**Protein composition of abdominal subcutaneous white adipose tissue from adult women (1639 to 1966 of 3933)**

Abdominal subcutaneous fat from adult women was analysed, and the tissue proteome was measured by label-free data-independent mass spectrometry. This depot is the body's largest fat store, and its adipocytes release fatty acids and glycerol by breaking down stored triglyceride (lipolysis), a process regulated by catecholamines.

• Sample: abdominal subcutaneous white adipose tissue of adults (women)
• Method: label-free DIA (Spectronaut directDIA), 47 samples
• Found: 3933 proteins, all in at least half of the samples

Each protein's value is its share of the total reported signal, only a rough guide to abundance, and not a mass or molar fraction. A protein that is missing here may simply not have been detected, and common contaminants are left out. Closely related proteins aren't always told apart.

Exocyst complex component 1 (EXOC1) [Q9NV70]: 49 ppm; Lysosomal acid lipase/cholesteryl ester hydrolase (LIPA) [P38571]: 49 ppm, found in 46 of 47; Mitochondrial pyruvate carrier 2 (MPC2) [O95563]: 49 ppm, found in 44 of 47; Methylosome protein WDR77 (WDR77) [Q9BQA1]: 49 ppm; Protein FAM114A2 (FAM114A2) [Q9NRY5]: 49 ppm; Histone H1.5 (H1-5) [P16401]: 49 ppm, found in 46 of 47; Splicing factor 3B subunit 3 (SF3B3) [Q15393]: 49 ppm; Prostaglandin E synthase 2 (PTGES2) [Q9H7Z7]: 49 ppm; Voltage-gated monoatomic cation channel TMEM109 (TMEM109) [Q9BVC6]: 49 ppm; Soluble scavenger receptor cysteine-rich domain-containing protein SSC5D (SSC5D) [A1L4H1]: 49 ppm, found in 45 of 47; DNA-directed RNA polymerase II subunit RPB3 (POLR2C) [P19387]: 49 ppm, found in 43 of 47.
Beta-glucuronidase (GUSB) [P08236]: 49 ppm; Extended synaptotagmin-2 (ESYT2) [A0FGR8]: 48 ppm; Dimethylglycine dehydrogenase, mitochondrial (DMGDH) [Q9UI17]: 48 ppm, found in 46 of 47; Pre-mRNA-processing factor 19 (PRPF19) [Q9UMS4]: 48 ppm; Multimerin-1 (MMRN1) [Q13201]: 48 ppm; BRISC and BRCA1-A complex member 1 (BABAM1) [Q9NWV8]: 48 ppm, found in 34 of 47; Trafficking regulator of GLUT4 1 (TRARG1) [Q8IXB3]: 48 ppm; Signal transducer and activator of transcription 6 (STAT6) [P42226]: 48 ppm; Small ribosomal subunit protein eS21 (RPS21) [P63220]: 48 ppm; Heme-binding protein 2 (HEBP2) [Q9Y5Z4]: 48 ppm; Acyl-coenzyme A thioesterase MBLAC2 (MBLAC2) [Q68D91]: 48 ppm.
Catechol O-methyltransferase (COMT) [P21964]: 48 ppm, found in 45 of 47; N(G),N(G)-dimethylarginine dimethylaminohydrolase 1 (DDAH1) [O94760]: 48 ppm; Mannose-1-phosphate guanylyltransferase regulatory subunit alpha (GMPPA) [Q96IJ6]: 48 ppm; Muscleblind-like protein 1 (MBNL1) [Q9NR56]: 48 ppm; Retinol dehydrogenase 14 (RDH14) [Q9HBH5]: 48 ppm, found in 44 of 47; Histone-lysine N-methyltransferase SETD7 (SETD7) [Q8WTS6]: 48 ppm; Creatine kinase S-type, mitochondrial (CKMT2) [P17540]: 48 ppm, found in 46 of 47; Coactosin-like protein (COTL1) [Q14019]: 48 ppm; Large ribosomal subunit protein uL29 (RPL35) [P42766]: 48 ppm, found in 46 of 47; TBC1 domain family member 17 (TBC1D17) [Q9HA65]: 48 ppm; 5'-AMP-activated protein kinase catalytic subunit alpha-1 (PRKAA1) [Q13131]: 48 ppm.
Tetranectin (CLEC3B) [P05452]: 48 ppm, found in 44 of 47; N-sulphoglucosamine sulphohydrolase (SGSH) [P51688]: 48 ppm; Aspartoacylase (ASPA) [P45381]: 48 ppm, found in 46 of 47; Lipase maturation factor 2 (LMF2) [Q9BU23]: 48 ppm, found in 40 of 47; FAS-associated factor 2 (FAF2) [Q96CS3]: 48 ppm; Catenin beta-1 (CTNNB1) [P35222]: 48 ppm; Mitochondrial intermediate peptidase (MIPEP) [Q99797]: 48 ppm; Pleckstrin homology domain-containing family O member 2 (PLEKHO2) [Q8TD55]: 48 ppm; Ribosome-binding protein 1 (RRBP1) [Q9P2E9]: 48 ppm; Glutathione S-transferase Mu 5 (GSTM5) [P46439]: 48 ppm, found in 46 of 47; Nuclear protein localization protein 4 homolog (NPLOC4) [Q8TAT6]: 48 ppm.
Reticulocalbin-3 (RCN3) [Q96D15]: 48 ppm; Choline transporter-like protein 2 (SLC44A2) [Q8IWA5]: 48 ppm; Isoform of O14653, Golgi SNAP receptor complex member 2 (GOSR2) [A0A1W2PPG1]: 47 ppm, found in 44 of 47; Arf-GAP domain and FG repeat-containing protein 1 (AGFG1) [P52594]: 47 ppm; Kalirin (KALRN) [O60229]: 47 ppm, found in 45 of 47; Serpin B9 (SERPINB9) [P50453]: 47 ppm; Elongation factor Ts, mitochondrial (TSFM) [P43897]: 47 ppm; Arachidonate 5-lipoxygenase-activating protein (ALOX5AP) [P20292]: 47 ppm, found in 41 of 47; Heterogeneous nuclear ribonucleoprotein A0 (HNRNPA0) [Q13151]: 47 ppm; Pre-mRNA-processing-splicing factor 8 (PRPF8) [Q6P2Q9]: 47 ppm; Tryptophan--tRNA ligase, mitochondrial (WARS2) [Q9UGM6]: 47 ppm, found in 45 of 47.
Fibroblast growth factor receptor 1 (FGFR1) [P11362]: 47 ppm, found in 41 of 47; ELAV-like protein 1 (ELAVL1) [Q15717]: 47 ppm; Signal transducer and activator of transcription 3 (STAT3) [P40763]: 47 ppm; Dehydrogenase/reductase SDR family member 11 (DHRS11) [Q6UWP2]: 47 ppm; Malonyl-CoA decarboxylase, mitochondrial (MLYCD) [O95822]: 47 ppm; Lamin-B1 (LMNB1) [P20700]: 47 ppm; Polymerase delta-interacting protein 2 (POLDIP2) [Q9Y2S7]: 47 ppm, found in 46 of 47; DNA repair protein RAD50 (RAD50) [Q92878]: 47 ppm; Calcium-binding protein 39-like (CAB39L) [Q9H9S4]: 47 ppm, found in 46 of 47; ATP-binding cassette sub-family D member 1 (ABCD1) [P33897]: 47 ppm; Protein CEBPZOS (CEBPZOS) [A8MTT3]: 47 ppm, found in 41 of 47.
Phosphatidate phosphatase LPIN1 (LPIN1) [Q14693]: 47 ppm, found in 46 of 47; Serine beta-lactamase-like protein LACTB, mitochondrial (LACTB) [P83111]: 46 ppm; ENSEMBL:ENSBTAP00000018574: 46 ppm; Aminoacyl tRNA synthase complex-interacting multifunctional protein 1 (AIMP1) [Q12904]: 46 ppm, found in 46 of 47; Unconventional myosin-XVIIIa (MYO18A) [Q92614]: 46 ppm; Serine/threonine-protein phosphatase 2A 56 kDa regulatory subunit delta isoform (PPP2R5D) [Q14738]: 46 ppm; Cell cycle and apoptosis regulator protein 2 (CCAR2) [Q8N163]: 46 ppm; Heat shock protein beta-2 (HSPB2) [Q16082]: 46 ppm, found in 45 of 47; Leucine-rich alpha-2-glycoprotein (LRG1) [P02750]: 46 ppm, found in 46 of 47; ENSEMBL:ENSBTAP00000031900: 46 ppm, found in 38 of 47; TIR domain-containing adapter molecule 2 (TICAM2/TMED7) [Q86XR7]: 46 ppm.
Protein scribble homolog (SCRIB) [Q14160]: 46 ppm; G-rich sequence factor 1 (GRSF1) [Q12849]: 46 ppm; Lipopolysaccharide-binding protein (LBP) [P18428]: 46 ppm, found in 37 of 47; Collagen alpha-1(XIV) chain (COL14A1) [Q05707]: 46 ppm; Cytoplasmic FMR1-interacting protein 2 (CYFIP2) [Q96F07]: 46 ppm, found in 38 of 47; Splicing factor 1 (SF1) [Q15637]: 46 ppm; Dehydrogenase/reductase SDR family member 1 (DHRS1) [Q96LJ7]: 46 ppm; 5-oxoprolinase (OPLAH) [O14841]: 45 ppm; Protein unc-45 homolog A (UNC45A) [Q9H3U1]: 45 ppm; Heat shock protein beta-8 (HSPB8) [Q9UJY1]: 45 ppm, found in 43 of 47; SH3 domain-binding glutamic acid-rich-like protein 2 (SH3BGRL2) [Q9UJC5]: 45 ppm, found in 46 of 47.
Tubulin-specific chaperone cofactor E-like protein (TBCEL) [Q5QJ74]: 45 ppm, found in 46 of 47; Calpastatin (CAST) [P20810]: 45 ppm; Transcription intermediary factor 1-beta (TRIM28) [Q13263]: 45 ppm; ARF GTPase-activating protein GIT1 (GIT1) [Q9Y2X7]: 45 ppm; ATP synthase F(0) complex subunit 8 (MT-ATP8) [P03928]: 45 ppm, found in 46 of 47; Etoposide-induced protein 2.4 homolog (EI24) [O14681]: 45 ppm; Pyridine nucleotide-disulfide oxidoreductase domain-containing protein 2 (PYROXD2) [Q8N2H3]: 45 ppm, found in 42 of 47; V-type proton ATPase subunit G 1 (ATP6V1G1) [O75348]: 45 ppm, found in 40 of 47; RuvB-like 1 (RUVBL1) [Q9Y265]: 45 ppm; Cysteine sulfinic acid decarboxylase (CSAD) [Q9Y600]: 45 ppm, found in 46 of 47; Glyoxylate reductase/hydroxypyruvate reductase (GRHPR) [Q9UBQ7]: 45 ppm.
Tetratricopeptide repeat protein 1 (TTC1) [Q99614]: 45 ppm, found in 44 of 47; Glutamine--tRNA ligase (QARS1) [P47897]: 45 ppm; Dual specificity mitogen-activated protein kinase kinase 1 (MAP2K1) [Q02750]: 45 ppm, found in 46 of 47; Protein NipSnap homolog 1 (NIPSNAP1) [Q9BPW8]: 45 ppm; LIM and cysteine-rich domains protein 1 (LMCD1) [Q9NZU5]: 45 ppm; Rab3 GTPase-activating protein catalytic subunit (RAB3GAP1) [Q15042]: 45 ppm; [Pyruvate dehydrogenase [acetyl-transferring]]-phosphatase 1, mitochondrial (PDP1) [Q9P0J1]: 45 ppm; Histone-binding protein RBBP4 (RBBP4) [Q09028]: 45 ppm; Galectin-10 (CLC) [Q05315]: 45 ppm; BAG family molecular chaperone regulator 3 (BAG3) [O95817]: 45 ppm; RNA-binding protein 8A (RBM8A) [Q9Y5S9]: 44 ppm.
Haloacid dehalogenase-like hydrolase domain-containing protein 3 (HDHD3) [Q9BSH5]: 44 ppm, found in 45 of 47; 2',3'-cyclic-nucleotide 3'-phosphodiesterase (CNP) [P09543]: 44 ppm; Nuclear pore complex protein Nup88 (NUP88) [Q99567]: 44 ppm; Bifunctional UDP-N-acetylglucosamine 2-epimerase/N-acetylmannosamine kinase (GNE) [Q9Y223]: 44 ppm, found in 42 of 47; Protein FMC1 homolog (FMC1) [Q96HJ9]: 44 ppm; Long-chain-fatty-acid--CoA ligase 4 (ACSL4) [O60488]: 44 ppm; Large ribosomal subunit protein uL22 (RPL17) [P18621]: 44 ppm; Iron-sulfur cluster transfer protein NUBPL (NUBPL) [Q8TB37]: 44 ppm; Lambda-crystallin homolog (CRYL1) [Q9Y2S2]: 44 ppm, found in 43 of 47; COP9 signalosome complex subunit 4 (COPS4) [Q9BT78]: 44 ppm; GPI-anchor transamidase (PIGK) [Q92643]: 44 ppm, found in 39 of 47.
Apolipoprotein C-II (APOC2) [P02655]: 44 ppm, found in 46 of 47; Ras-related protein Rab-31 (RAB31) [Q13636]: 44 ppm; ATP-binding cassette sub-family A member 6 (ABCA6) [Q8N139]: 44 ppm, found in 42 of 47; Procollagen C-endopeptidase enhancer 2 (PCOLCE2) [Q9UKZ9]: 44 ppm, found in 44 of 47; Adapter SH3BGRL (SH3BGRL) [O75368]: 44 ppm; SWI/SNF-related matrix-associated actin-dependent regulator of chromatin subfamily A member 5 (SMARCA5) [O60264]: 44 ppm; ATP-dependent RNA helicase A (DHX9) [Q08211]: 44 ppm; WASH complex subunit 4 (WASHC4) [Q2M389]: 44 ppm; N-acetylmuramoyl-L-alanine amidase (PGLYRP2) [Q96PD5]: 44 ppm, found in 43 of 47; Ubiquitin-associated domain-containing protein 1 (UBAC1) [Q9BSL1]: 44 ppm; Synaptophysin-like protein 1 (SYPL1) [Q16563]: 44 ppm.
Protein odr-4 homolog (ODR4) [Q5SWX8]: 44 ppm; Inhibitor of nuclear factor kappa-B kinase-interacting protein (IKBIP) [Q70UQ0]: 44 ppm; Regucalcin (RGN) [Q15493]: 44 ppm, found in 44 of 47; Hyccin (HYCC1) [Q9BYI3]: 44 ppm; Sterol-4-alpha-carboxylate 3-dehydrogenase, decarboxylating (NSDHL) [Q15738]: 44 ppm; Protein lin-7 homolog C (LIN7C) [Q9NUP9]: 44 ppm, found in 41 of 47; Protein transport protein Sec16A (SEC16A) [O15027]: 44 ppm; Galectin-3-binding protein (LGALS3BP) [Q08380]: 43 ppm; D-aminoacyl-tRNA deacylase 1 (DTD1) [Q8TEA8]: 43 ppm; Protein PRRC1 (PRRC1) [Q96M27]: 43 ppm; Olfactomedin-like protein 3 (OLFML3) [Q9NRN5]: 43 ppm, found in 43 of 47.
Complement C5 (C5) [P01031]: 43 ppm; Eukaryotic translation initiation factor 2 subunit 3 (EIF2S3/EIF2S3B) [P41091]: 43 ppm; WASH complex subunit 2A (WASHC2A) [Q641Q2]: 43 ppm; Transportin-1 (TNPO1) [Q92973]: 43 ppm; GTP-binding protein 4 (GTPBP4) [Q9BZE4]: 43 ppm, found in 46 of 47; Golgi apparatus protein 1 (GLG1) [Q92896]: 43 ppm; Corticosteroid-binding globulin (SERPINA6) [P08185]: 43 ppm; ABC-type organic anion transporter ABCA8 (ABCA8) [O94911]: 43 ppm, found in 46 of 47; Laminin subunit alpha-5 (LAMA5) [O15230]: 43 ppm; Very long chain fatty acid elongase 5 (ELOVL5) [Q9NYP7]: 43 ppm, found in 46 of 47; Very-long-chain (3R)-3-hydroxyacyl-CoA dehydratase 3 (HACD3) [Q9P035]: 43 ppm, found in 45 of 47.
COMM domain-containing protein 9 (COMMD9) [Q9P000]: 43 ppm; Adaptin ear-binding coat-associated protein 2 (NECAP2) [Q9NVZ3]: 43 ppm, found in 46 of 47; Torsin-1A-interacting protein 1 (TOR1AIP1) [Q5JTV8]: 43 ppm; Dihydropyrimidine dehydrogenase [NADP(+)] (DPYD) [Q12882]: 43 ppm, found in 46 of 47; Lysophosphatidylserine lipase ABHD12 (ABHD12) [Q8N2K0]: 43 ppm; Retinol dehydrogenase 10 (RDH10) [Q8IZV5]: 43 ppm; Synaptopodin-2 (SYNPO2) [Q9UMS6]: 43 ppm; Alpha-mannosidase 2C1 (MAN2C1) [Q9NTJ4]: 43 ppm; Hematopoietic progenitor cell antigen CD34 (CD34) [P28906]: 43 ppm, found in 45 of 47; 26S proteasome non-ATPase regulatory subunit 13 (PSMD13) [Q9UNM6]: 43 ppm; Serine hydrolase BPHL (BPHL) [Q86WA6]: 43 ppm.
Alpha-hemoglobin-stabilizing protein (AHSP) [Q9NZD4]: 43 ppm, found in 46 of 47; N-acetylgalactosamine-6-sulfatase (GALNS) [P34059]: 42 ppm; Rho guanine nucleotide exchange factor 7 (ARHGEF7) [Q14155]: 42 ppm, found in 43 of 47; D-aminoacyl-tRNA deacylase 2 (DTD2) [Q96FN9]: 42 ppm; Mitochondrial proton/calcium exchanger protein (LETM1) [O95202]: 42 ppm; E3 ubiquitin-protein ligase HERC2 (HERC2) [O95714]: 42 ppm, found in 28 of 47; Dual specificity mitogen-activated protein kinase kinase 4 (MAP2K4) [P45985]: 42 ppm; Nuclear pore complex protein Nup98-Nup96 (NUP98) [P52948]: 42 ppm; HCLS1-associated protein X-1 (HAX1) [O00165]: 42 ppm, found in 46 of 47; EMILIN-1 (EMILIN1) [Q9Y6C2]: 42 ppm; ER membrane protein complex subunit 1 (EMC1) [Q8N766]: 42 ppm.
Nesprin-1 (SYNE1) [Q8NF91]: 42 ppm; NADH dehydrogenase [ubiquinone] 1 alpha subcomplex assembly factor 2 (NDUFAF2) [Q8N183]: 42 ppm; Citramalyl-CoA lyase, mitochondrial (CLYBL) [Q8N0X4]: 42 ppm, found in 44 of 47; Translocation protein SEC63 homolog (SEC63) [Q9UGP8]: 42 ppm; Vacuolar protein sorting-associated protein 18 homolog (VPS18) [Q9P253]: 42 ppm, found in 46 of 47; SUMO-activating enzyme subunit 1 (SAE1) [Q9UBE0]: 42 ppm, found in 45 of 47; 17S U2 SnRNP complex component HTATSF1 (HTATSF1) [O43719]: 42 ppm; Huntingtin-interacting protein 1 (HIP1) [O00291]: 42 ppm; 3-phosphoinositide-dependent protein kinase 1 (PDPK1) [O15530]: 42 ppm, found in 44 of 47; Ras-related protein Rab-32 (RAB32) [Q13637]: 42 ppm; Tripeptidyl-peptidase 1 (TPP1) [O14773]: 42 ppm, found in 42 of 47.
CD9 antigen (CD9) [P21926]: 42 ppm; Nicotinate phosphoribosyltransferase (NAPRT) [Q6XQN6]: 42 ppm; Translin-associated protein X (TSNAX) [Q99598]: 42 ppm; BTB/POZ domain-containing protein KCTD12 (KCTD12) [Q96CX2]: 42 ppm, found in 46 of 47; Mesencephalic astrocyte-derived neurotrophic factor (MANF) [P55145]: 42 ppm; Mitochondrial import receptor subunit TOM5 homolog (TOMM5) [Q8N4H5]: 42 ppm; Gamma-soluble NSF attachment protein (NAPG) [Q99747]: 42 ppm; Inositol 1,4,5-trisphosphate-gated calcium channel ITPR2 (ITPR2) [Q14571]: 42 ppm; Ran-binding protein 3 (RANBP3) [Q9H6Z4]: 42 ppm; Mannosyl-oligosaccharide 1,2-alpha-mannosidase IA (MAN1A1) [P33908]: 42 ppm, found in 45 of 47; Transmembrane protein 126A (TMEM126A) [Q9H061]: 42 ppm, found in 46 of 47.
Emerin (EMD) [P50402]: 42 ppm; Protein phosphatase 1 regulatory subunit 1A (PPP1R1A) [Q13522]: 42 ppm, found in 43 of 47; Probable ATP-dependent RNA helicase DDX17 (DDX17) [Q92841]: 41 ppm, found in 46 of 47; Ubiquitin thioesterase otulin (OTULIN) [Q96BN8]: 41 ppm, found in 45 of 47; Calcineurin B homologous protein 1 (CHP1) [Q99653]: 41 ppm; Protein arginine N-methyltransferase 5 (PRMT5) [O14744]: 41 ppm; Trimethyllysine dioxygenase, mitochondrial (TMLHE) [Q9NVH6]: 41 ppm, found in 44 of 47; Cancer-related nucleoside-triphosphatase (NTPCR) [Q9BSD7]: 41 ppm; Enoyl-CoA hydratase domain-containing protein 2, mitochondrial (ECHDC2) [Q86YB7]: 41 ppm; Copine-3 (CPNE3) [O75131]: 41 ppm; Translin (TSN) [Q15631]: 41 ppm.
THO complex subunit 4 (ALYREF) [Q86V81]: 41 ppm; Ubiquitin carboxyl-terminal hydrolase 15 (USP15) [Q9Y4E8]: 41 ppm; ATP-citrate synthase (ACLY) [P53396]: 41 ppm; Proliferation-associated protein 2G4 (PA2G4) [Q9UQ80]: 41 ppm; Small nuclear ribonucleoprotein-associated proteins B and B' (SNRPB/SNRPN) [P14678]: 41 ppm; Large ribosomal subunit protein uL30 (RPL7) [P18124]: 41 ppm; ATP-binding cassette sub-family D member 3 (ABCD3) [P28288]: 41 ppm; LanC-like protein 2 (LANCL2) [Q9NS86]: 41 ppm, found in 44 of 47; Exportin-7 (XPO7) [Q9UIA9]: 41 ppm; Selenocysteine-specific elongation factor (EEFSEC) [P57772]: 41 ppm; Large ribosomal subunit protein uL4m (MRPL4) [Q9BYD3]: 41 ppm, found in 45 of 47.
Collagen alpha-1(V) chain (COL5A1) [P20908]: 41 ppm; Sickle tail protein homolog (KIAA1217) [Q5T5P2]: 41 ppm; Hexokinase-2 (HK2) [P52789]: 41 ppm; Acyl-coenzyme A diphosphatase NUDT19 (NUDT19) [A8MXV4]: 41 ppm, found in 45 of 47; Macrosialin (CD68) [P34810]: 41 ppm, found in 44 of 47; La-related protein 1 (LARP1) [Q6PKG0]: 41 ppm; Chloride channel CLIC-like protein 1 (CLCC1) [Q96S66]: 41 ppm; Probable cytosolic iron-sulfur protein assembly protein CIAO1 (CIAO1) [O76071]: 41 ppm, found in 45 of 47; Unconventional myosin-Ib (MYO1B) [O43795]: 41 ppm; NEDD8-conjugating enzyme Ubc12 (UBE2M) [P61081]: 41 ppm; Small ribosomal subunit protein uS7 (RPS5) [P46782]: 41 ppm.
Galactokinase (GALK1) [P51570]: 41 ppm; Cullin-1 (CUL1) [Q13616]: 41 ppm; Rab-like protein 6 (RABL6) [Q3YEC7]: 41 ppm, found in 25 of 47; Cathelicidin antimicrobial peptide (CAMP) [P49913]: 41 ppm; Vesicle-associated membrane protein 3 (VAMP3) [Q15836]: 41 ppm, found in 43 of 47; U5 small nuclear ribonucleoprotein 40 kDa protein (SNRNP40) [Q96DI7]: 41 ppm; Small ribosomal subunit protein eS10 (RPS10) [P46783]: 40 ppm; MICOS complex subunit MIC19 (CHCHD3) [Q9NX63]: 40 ppm; Enoyl-CoA delta isomerase 2 (ECI2) [O75521]: 40 ppm, found in 46 of 47; Synaptobrevin homolog YKT6 (YKT6) [O15498]: 40 ppm, found in 42 of 47; WD repeat-containing protein 48 (WDR48) [Q8TAF3]: 40 ppm, found in 46 of 47.
E3 ubiquitin-protein ligase TRIM47 (TRIM47) [Q96LD4]: 40 ppm; Protein phosphatase 1 regulatory subunit 12A (PPP1R12A) [O14974]: 40 ppm; Probable D-lactate dehydrogenase, mitochondrial (LDHD) [Q86WU2]: 40 ppm; Spermine synthase (SMS) [P52788]: 40 ppm; DCC-interacting protein 13-alpha (APPL1) [Q9UKG1]: 40 ppm; Inositol polyphosphate 5-phosphatase K (INPP5K) [Q9BT40]: 40 ppm; ATP-dependent RNA helicase DHX15 (DHX15) [O43143]: 40 ppm; Methionine-R-sulfoxide reductase B3 (MSRB3) [Q8IXL7]: 40 ppm; Eukaryotic translation initiation factor 2D (EIF2D) [P41214]: 40 ppm, found in 46 of 47; Protein MEMO1 (MEMO1) [Q9Y316]: 40 ppm; Histone-binding protein RBBP7 (RBBP7) [Q16576]: 40 ppm.
Disks large homolog 1 (DLG1) [Q12959]: 40 ppm; Endothelial cell-selective adhesion molecule (ESAM) [Q96AP7]: 40 ppm, found in 45 of 47; 182 kDa tankyrase-1-binding protein (TNKS1BP1) [Q9C0C2]: 40 ppm; CDGSH iron-sulfur domain-containing protein 1 (CISD1) [Q9NZ45]: 40 ppm; AH receptor-interacting protein (AIP) [O00170]: 40 ppm; Glutathione synthetase (GSS) [P48637]: 40 ppm; RNA-binding protein 25 (RBM25) [P49756]: 40 ppm, found in 45 of 47; Ataxin-10 (ATXN10) [Q9UBB4]: 40 ppm; RUN and FYVE domain-containing protein 1 (RUFY1) [Q96T51]: 40 ppm, found in 46 of 47; Adenylate cyclase type 5 (ADCY5) [O95622]: 40 ppm; Pre-mRNA-processing factor 6 (PRPF6) [O94906]: 39 ppm.
Thymidine kinase 2, mitochondrial (TK2) [O00142]: 39 ppm; Acyl-coenzyme A synthetase ACSM5, mitochondrial (ACSM5) [Q6NUN0]: 39 ppm, found in 44 of 47; Actin filament-associated protein 1-like 1 (AFAP1L1) [Q8TED9]: 39 ppm, found in 42 of 47; Cytochrome c1, heme protein, mitochondrial (CYC1) [P08574]: 39 ppm; ADP-ribose glycohydrolase MACROD2 (MACROD2) [A1Z1Q3]: 39 ppm, found in 45 of 47; CAP-Gly domain-containing linker protein 1 (CLIP1) [P30622]: 39 ppm; Lysine--tRNA ligase (KARS1) [Q15046]: 39 ppm; Transportin-2 (TNPO2) [O14787]: 39 ppm; Zinc-alpha-2-glycoprotein (AZGP1) [P25311]: 39 ppm, found in 43 of 47; Regulator of nonsense transcripts 1 (UPF1) [Q92900]: 39 ppm, found in 45 of 47; Carboxypeptidase Q (CPQ) [Q9Y646]: 39 ppm.
26S proteasome non-ATPase regulatory subunit 3 (PSMD3) [O43242]: 39 ppm; Coiled-coil domain-containing protein 90B, mitochondrial (CCDC90B) [Q9GZT6]: 39 ppm; Ubiquitin carboxyl-terminal hydrolase 14 (USP14) [P54578]: 39 ppm; [Pyruvate dehydrogenase (acetyl-transferring)] kinase isozyme 2, mitochondrial (PDK2) [Q15119]: 39 ppm; Anaphase-promoting complex subunit 1 (ANAPC1) [Q9H1A4]: 39 ppm; Serine/arginine-rich splicing factor 11 (SRSF11) [Q05519]: 39 ppm, found in 46 of 47; COMM domain-containing protein 2 (COMMD2) [Q86X83]: 39 ppm, found in 46 of 47; SEC23-interacting protein (SEC23IP) [Q9Y6Y8]: 39 ppm; Casein kinase II subunit alpha' (CSNK2A2) [P19784]: 39 ppm; Succinate--CoA ligase [ADP-forming] subunit beta, mitochondrial (SUCLA2) [Q9P2R7]: 39 ppm; C-terminal-binding protein 1 (CTBP1) [Q13363]: 39 ppm.
Integrin alpha-3 (ITGA3) [P26006]: 39 ppm, found in 46 of 47; Glia maturation factor beta (GMFB) [P60983]: 39 ppm, found in 42 of 47; Serine/threonine-protein phosphatase PP1-gamma catalytic subunit (PPP1CC) [P36873]: 39 ppm, found in 43 of 47; Sepiapterin reductase (SPR) [P35270]: 39 ppm, found in 43 of 47; Unconventional myosin-VI (MYO6) [Q9UM54]: 39 ppm; Zinc finger CCCH-type antiviral protein 1 (ZC3HAV1) [Q7Z2W4]: 39 ppm; Ubiquitin-protein ligase E3C (UBE3C) [Q15386]: 39 ppm, found in 46 of 47; Insulin-like growth factor-binding protein complex acid labile subunit (IGFALS) [P35858]: 39 ppm, found in 46 of 47; Oxysterol-binding protein 1 (OSBP) [P22059]: 39 ppm, found in 46 of 47; LEM domain-containing protein 2 (LEMD2) [Q8NC56]: 38 ppm; Endoribonuclease LACTB2 (LACTB2) [Q53H82]: 38 ppm.
C4b-binding protein alpha chain (C4BPA) [P04003]: 38 ppm; 26S proteasome non-ATPase regulatory subunit 12 (PSMD12) [O00232]: 38 ppm; Erbin (ERBIN) [Q96RT1]: 38 ppm; Cartilage-associated protein (CRTAP) [O75718]: 38 ppm, found in 46 of 47; Chronophin (PDXP) [Q96GD0]: 38 ppm, found in 44 of 47; Prostamide/prostaglandin F synthase (PRXL2B) [Q8TBF2]: 38 ppm; Acyl-protein thioesterase 2 (LYPLA2) [O95372]: 38 ppm; Calcyclin-binding protein (CACYBP) [Q9HB71]: 38 ppm, found in 45 of 47; Protein enabled homolog (ENAH) [Q8N8S7]: 38 ppm; Cold shock domain-containing protein E1 (CSDE1) [O75534]: 38 ppm, found in 46 of 47; CD44 antigen (CD44) [P16070]: 38 ppm.
Anthrax toxin receptor 2 (ANTXR2) [P58335]: 38 ppm, found in 40 of 47; Laforin (EPM2A) [O95278]: 38 ppm; Ras GTPase-activating-like protein IQGAP2 (IQGAP2) [Q13576]: 38 ppm, found in 45 of 47; ER membrane protein complex subunit 5 (MMGT1) [Q8N4V1]: 38 ppm; SH3 domain-containing kinase-binding protein 1 (SH3KBP1) [Q96B97]: 38 ppm; Protein phosphatase 1 regulatory subunit 14B (PPP1R14B) [Q96C90]: 38 ppm, found in 46 of 47; Golgin subfamily B member 1 (GOLGB1) [Q14789]: 38 ppm; Vacuolar protein sorting-associated protein 41 homolog (VPS41) [P49754]: 38 ppm, found in 46 of 47; Prefoldin subunit 6 (PFDN6) [O15212]: 38 ppm; Transcription factor A, mitochondrial (TFAM) [Q00059]: 38 ppm, found in 45 of 47; Serine/threonine-protein kinase MRCK beta (CDC42BPB) [Q9Y5S2]: 38 ppm.
Regulator of chromosome condensation (RCC1) [P18754]: 38 ppm, found in 44 of 47; Hydroxymethylglutaryl-CoA lyase, mitochondrial (HMGCL) [P35914]: 38 ppm, found in 45 of 47; Long-chain fatty acid transport protein 4 (SLC27A4) [Q6P1M0]: 38 ppm, found in 42 of 47; Elongin-C (ELOC) [Q15369]: 38 ppm; Myotrophin (MTPN) [P58546]: 37 ppm, found in 46 of 47; DCN1-like protein 3 (DCUN1D3) [Q8IWE4]: 37 ppm, found in 46 of 47; Guanylate-binding protein 2 (GBP2) [P32456]: 37 ppm; Outer mitochondrial transmembrane helix translocase (ATAD1) [Q8NBU5]: 37 ppm; Arf-GAP with Rho-GAP domain, ANK repeat and PH domain-containing protein 1 (ARAP1) [Q96P48]: 37 ppm, found in 42 of 47.